## Culture medium of human BT-474 cells treated with 40 µM Fasnall for 24 h versus vehicle

Spent medium was collected from human BT-474 breast cancer cells after 24 h with 40 µM Fasnall, the top dose of the series, or with DMSO alone. Fasnall, originally proposed as a fatty acid synthase inhibitor, is shown in this study to inhibit respiratory Complex I. That block impairs mitochondrial NADH oxidation.

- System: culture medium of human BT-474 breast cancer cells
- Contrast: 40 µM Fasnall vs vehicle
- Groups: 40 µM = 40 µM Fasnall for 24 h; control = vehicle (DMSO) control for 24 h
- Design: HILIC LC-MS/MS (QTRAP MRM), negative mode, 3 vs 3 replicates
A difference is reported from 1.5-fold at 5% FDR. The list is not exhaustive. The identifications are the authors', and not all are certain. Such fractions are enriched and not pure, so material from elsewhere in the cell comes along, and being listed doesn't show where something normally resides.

Of 49 compounds tested, 3 were higher and 3 lower in “40 µM” than in “control”.

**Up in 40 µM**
- Taurine	3.1×, 3/3 agree
- Lactic acid	2.5×, 3/3 agree
- Riboflavin	1.9×, 3/3 agree

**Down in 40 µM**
- Pyruvic acid	2.3×, 3/3 agree
- Butyric acid	2.1×, 3/3 agree
- 2-Oxoglutaric acid	1.9×, 3/3 agree

At this dose taurine is the strongest riser in the medium, followed by lactic acid and riboflavin. Pyruvic, butyric and 2-oxoglutaric acids fall. Cell growth is probably curtailed at the top dose, which may also affect how much the cells consume and secrete.